Effect of 24 hours of high light on the leaf proteome of UPP-silenced Arabidopsis thaliana

Arabidopsis thaliana plants in which the chloroplast enzyme uracil phosphoribosyltransferase (UPP) is knocked down by an artificial microRNA were grown for five weeks, then exposed to high light for 24 hours or kept under control light, and whole-leaf proteins were compared by label-free mass spectrometry. UPP-deficient plants accumulate very little of the Rieske iron-sulfur protein of the cytochrome b6/f complex, which blocks photosynthetic electron transport and reduces high-light-induced non-photochemical quenching.

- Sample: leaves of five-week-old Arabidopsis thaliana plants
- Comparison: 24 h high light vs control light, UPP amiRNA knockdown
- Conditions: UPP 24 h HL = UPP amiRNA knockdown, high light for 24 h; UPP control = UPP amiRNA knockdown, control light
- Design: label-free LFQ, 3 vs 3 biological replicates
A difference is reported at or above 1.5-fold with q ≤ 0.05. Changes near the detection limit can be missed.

Of 2006 proteins compared, 11 were higher and 1 lower in “UPP 24 h HL” than in “UPP control”.

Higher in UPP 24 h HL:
- Chalcone synthase (CHS)	27x
- Naringenin,2-oxoglutarate 3-dioxygenase (F3H)	6.9x
- UDP-glycosyltransferase 75C1 (UGT75C1)	5.6x
- Flavonol synthase/flavanone 3-hydroxylase (FLS1)	3.9x
- Probable chalcone--flavanone isomerase 3 (CHI3)	3.3x
- Phenylalanine ammonia-lyase 1 (PAL1)	3.1x
- Phenylalanine ammonia-lyase 2 (PAL2)	2.8x
- Chalcone--flavanone isomerase 1 (CHI1)	2.2x
- 3-ketoacyl-CoA thiolase 5, peroxisomal (KAT5)	2x
- Methionine aminotransferase BCAT4 (BCAT4)	1.8x
- Trifunctional UDP-glucose 4,6-dehydratase/UDP-4-keto-6-deoxy-D-glucose 3,5-epimerase/UDP-4-keto-L-rhamnose-reductase RHM1 (RHM1)	1.7x

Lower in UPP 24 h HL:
- P-loop containing nucleoside triphosphate hydrolases superfamily protein (MEE13.8)	3.9x

Chalcone synthase shows by far the largest increase, accompanied by other flavonoid-pathway enzymes (F3H, FLS1, chalcone isomerases, PAL1, PAL2) and the flavonoid glycosyltransferase UGT75C1, a typical light-induced anthocyanin and flavonol response. RHM1, which supplies rhamnose for flavonoid glycosides, also rises.